# gsp-1, Serine/threonine-protein phosphatase PP1-alpha in Caenorhabditis elegans

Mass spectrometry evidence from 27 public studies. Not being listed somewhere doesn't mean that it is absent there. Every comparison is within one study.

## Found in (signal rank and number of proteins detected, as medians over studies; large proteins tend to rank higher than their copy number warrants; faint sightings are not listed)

• L4 larva; no. 810 of 6000 (1 study)
• embryo; no. 740 of 1900 (1 study)
• whole animal; no. 1100 of 4300 (5 studies, 44 to 2800)
• larva; no. 1000 of 3300 (1 study)
• whole body; no. 1300 of 4700 (9 studies, middle half 640 to 2100)
• young adult; no. 1400 of 4900 (1 study)
• whole organism; no. 1300 of 4500 (5 studies, 580 to 1700)
• dauer larva; no. 1300 of 3100 (1 study)
• adult worm; no. 1000 of 2100 (1 study)
• gonad; no. 1600 of 2500 (1 study)
• gravid adult; no. 1900 of 3400 (1 study)

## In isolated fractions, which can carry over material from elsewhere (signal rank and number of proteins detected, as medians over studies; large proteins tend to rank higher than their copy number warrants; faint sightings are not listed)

• whole-animal lysate, soluble fraction; no. 1100 of 4000 (1 study)
• L4 larva, mitochondria; no. 1400 of 5900 (1 study)

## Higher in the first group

• day 6 vs day 0, wild type [insoluble protein aggregates from Caenorhabditis elegans]: 1.7-fold (n=3)
• added Sip1 vs no added chaperone [insoluble fraction of lysate from non-synchronized hsp-17 deletion Caenorhabditis elegans heated at 37 °C]: 1.7-fold (n=4)

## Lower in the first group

• adult day 10 vs adult day 1 [single whole adult Caenorhabditis elegans worms]: 1.6-fold (n=10)

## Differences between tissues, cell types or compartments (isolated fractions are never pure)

• gonad vs intestine, single-worm tissue [Caenorhabditis elegans]: 1.6-fold higher (n=6)
• gonad vs intestine, tissue pooled from five worms [Caenorhabditis elegans]: 1.9-fold higher (n=4)